**PA2453, Lipoprotein YgdI/YgdR-like SH3-like domain-containing protein in Pseudomonas aeruginosa**

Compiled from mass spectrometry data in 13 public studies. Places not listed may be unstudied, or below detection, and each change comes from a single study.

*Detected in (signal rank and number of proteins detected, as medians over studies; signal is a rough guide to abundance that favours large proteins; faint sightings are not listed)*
- cultured cells (Pseudomonas aeruginosa with Pseudomonas phage phiKZ)  rank 580 of 3000 (2 studies, 450 to 700)
- cultured cells  rank 760 of 3100 (8 studies, middle half 470 to 1300)
- cultured cells (Pseudomonas aeruginosa with Pseudomonas phage WCHPA-P1)  rank 1100 of 3400 (1 study)
- intracellular in epithelial cells (Pseudomonas aeruginosa with Homo sapiens)  rank 1700 of 4200 (1 study)

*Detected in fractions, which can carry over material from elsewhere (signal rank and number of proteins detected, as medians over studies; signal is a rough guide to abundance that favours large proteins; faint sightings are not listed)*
- cultured cells, extracellular vesicles  rank 40 of 1500 (2 studies, 31 to 48)
- cultured cells, membranes  rank 110 of 430 (1 study)

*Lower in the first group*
- carbenicillin (4 h) vs untreated 4 h control — Pseudomonas aeruginosa clinical isolate LESB58 grown in cation-adjusted Mueller-Hinton broth — 2.5x (n=4)
- 60 min vs 0 min after spectinomycin, in wild type — Pseudomonas aeruginosa PAO1 cells grown in LB — 1.6x (n=3)